## VARS1 – Valine--tRNA ligase in Sus scrofa

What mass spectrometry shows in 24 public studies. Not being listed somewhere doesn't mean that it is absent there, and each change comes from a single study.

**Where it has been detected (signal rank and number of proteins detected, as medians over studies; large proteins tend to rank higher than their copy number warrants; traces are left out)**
- pancreas; no. 320 of 6500 (2 studies, 290 to 340)
- IPEC-J2 cells (Sus scrofa with Salmonella enterica); no. 210 of 2100 (1 study)
- IPEC-J2 cells; no. 220 of 2000 (1 study)
- pancreatic ductal organoids; no. 640 of 8300 (1 study)
- pituitary gland; no. 560 of 6400 (1 study)
- anterior pituitary cells; no. 680 of 6400 (1 study)
- cerebral cortex; no. 910 of 4600 (1 study)
- endometrium; no. 990 of 5100 (1 study)
- caudate nucleus; no. 1000 of 5100 (1 study)
- liver; no. 930 of 3700 (2 studies, 690 to 1200)
- breast; no. 820 of 2200 (1 study)
- lung lower lobe; no. 1000 of 3200 (1 study)
- oocytes; no. 740 of 1700 (1 study)
- lung; no. 990 of 2800 (2 studies, 450 to 1500)
- granulosa cells; no. 1100 of 3100 (1 study)
- airway leukocytes; no. 960 of 2400 (1 study)
- lung upper lobe; no. 1100 of 2900 (1 study)
- longissimus dorsi muscle; no. 1400 of 5100 (1 study)
- vocal fold; no. 810 of 1600 (1 study)
- lung; no. 1400 of 4200 (2 studies, 1100 to 1600)
- heart left ventricle; no. 1300 of 3500 (1 study)
- artery; no. 1100 of 2100 (1 study)
- skeletal muscle; no. 1400 of 3000 (1 study)
- heart; no. 1300 of 2400 (1 study)
- kidney; no. 1600 of 3300 (1 study)